## Macaca fascicularis RAD23B (UV excision repair protein RAD23)

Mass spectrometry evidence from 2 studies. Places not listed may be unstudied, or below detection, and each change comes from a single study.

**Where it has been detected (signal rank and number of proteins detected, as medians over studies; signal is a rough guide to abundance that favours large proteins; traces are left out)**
- cerebral cortex; no. 1800 of 5300 (1 study)
- spinal cord; no. 1900 of 5200 (1 study)

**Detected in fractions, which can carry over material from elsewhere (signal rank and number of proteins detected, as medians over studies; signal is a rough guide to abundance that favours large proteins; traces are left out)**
- cerebral cortex, synaptosomes; no. 860 of 7900 (1 study)